**Cytoplasmic FMR1-interacting protein (CYFIP1) in Bos taurus [E1BN47]**

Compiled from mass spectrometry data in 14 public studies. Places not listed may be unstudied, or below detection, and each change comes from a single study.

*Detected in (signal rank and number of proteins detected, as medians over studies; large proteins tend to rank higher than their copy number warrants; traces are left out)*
* MDBK cells  #790 of 3100 (1 study)
* MDBK cells (Bos taurus with Caprine alphaherpesvirus 1)  #830 of 3100 (1 study)
* 8-12 cell embryo  #740 of 1600 (1 study)
* granulosa cells  #1300 of 4100 (1 study)
* embryo  #850 of 1700 (1 study)
* 4-6 cell embryo  #850 of 1600 (1 study)
* anterior pituitary  #1300 of 3800 (1 study)
* myoblasts  #1800 of 4800 (1 study)
* endometrial epithelial cells  #1200 of 1700 (1 study)
* blastocyst  #1300 of 2200 (2 studies, 1100 to 1600)
* submandibular gland  #1900 of 3100 (1 study)
* testis  #2600 of 4400 (1 study)

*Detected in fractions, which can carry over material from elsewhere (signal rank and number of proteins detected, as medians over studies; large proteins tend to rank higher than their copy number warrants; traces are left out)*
* uterine fluid, extracellular vesicles  #370 of 1600 (2 studies, 320 to 430)
* lens cortex, insoluble fraction  #330 of 1200 (1 study)
* rod outer segments, membranes  #710 of 2900 (1 study)